**Probable peptidoglycan endopeptidase LytE (lytE), Bacillus subtilis [P54421]**

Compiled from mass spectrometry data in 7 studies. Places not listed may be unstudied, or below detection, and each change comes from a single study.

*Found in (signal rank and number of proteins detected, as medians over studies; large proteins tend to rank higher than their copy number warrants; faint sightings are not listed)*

cultured cells: no. 330 of 1700 (6 studies, 100 to 920)
pellicle biofilm: no. 1000 of 2500 (1 study)

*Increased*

Bacillus subtilis cultures grown in LB medium at 37 °C; 60 min at 54 °C vs before heat shock, wild type: 3.2-fold (n=3)
Bacillus subtilis cultures grown in LB medium at 37 °C; 60 min at 54 °C vs before heat shock, ymcA deletion: 2.6-fold (n=3)
Bacillus subtilis cultures grown in LB medium at 37 °C; ymcA deletion vs wild type, before heat shock: 3-fold (n=3)
Bacillus subtilis cultures grown in LB medium at 37 °C; ymcA deletion vs wild type, 60 min after shift to 54 °C: 2.3-fold (n=3)
Bacillus subtilis 168 cells grown in LB; transition phase vs late exponential phase, ymcA deletion: 1.5-fold (n=4)
Bacillus subtilis 168 cells grown in LB; ymcA deletion vs wild type, late exponential phase: 1.9-fold (n=4)

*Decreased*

Bacillus subtilis strain 168 (KM0) cells grown in mineral salt medium; 75 g/L surfactin (10 min) vs untreated: 3.3-fold (n=3)
pellicle biofilm of Bacillus subtilis NCIB 3610; 20 h vs 8 h of biofilm growth: 1.8-fold (n=3)
pellicle biofilm of Bacillus subtilis NCIB 3610; 32 h vs 8 h of biofilm growth: 2.3-fold (n=3)